# Sus scrofa Nicotinate phosphoribosyltransferase (NAPRT1)

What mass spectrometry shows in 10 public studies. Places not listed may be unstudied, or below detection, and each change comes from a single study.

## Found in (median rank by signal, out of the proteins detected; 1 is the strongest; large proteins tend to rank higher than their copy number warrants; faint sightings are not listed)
• liver  rank 320 of 1900 (1 study)
• bladder urothelium  rank 250 of 490 (1 study)
• pancreas  rank 1000 of 6000 (1 study)
• lung  rank 1200 of 6100 (1 study)
• jejunum  rank 580 of 1300 (1 study)
• vocal fold  rank 770 of 1600 (1 study)
• cerebral cortex  rank 1300 of 4600 (1 study)
• artery  rank 990 of 2100 (1 study)
• caudate nucleus  rank 2000 of 5100 (1 study)
• anterior pituitary cells  rank 2300 of 6400 (1 study)

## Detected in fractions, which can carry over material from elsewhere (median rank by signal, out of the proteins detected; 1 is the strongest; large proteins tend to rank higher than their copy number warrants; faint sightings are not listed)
• kidney, cytosol  rank 220 of 1600 (1 study)
• liver, cytosol  rank 380 of 1300 (1 study)

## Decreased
• PEDV infection vs uninfected control [jejunum of 7-day-old piglets]: 2.3x (n=7)